## zdhhc13, Putative palmitoyltransferase ZDHHC13, Danio rerio

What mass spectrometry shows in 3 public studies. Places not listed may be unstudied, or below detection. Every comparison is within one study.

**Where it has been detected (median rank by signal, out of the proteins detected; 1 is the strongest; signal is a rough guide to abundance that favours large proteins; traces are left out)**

  embryo [no. 4200 of 7700 (1 study)]
  larval trunk [no. 4500 of 6800 (1 study)]

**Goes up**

  zebrafish PAC2 embryonic cell line cultured cells | day 28 (late stationary phase) vs day 4 (early exponential phase) | 1.9× (n=3)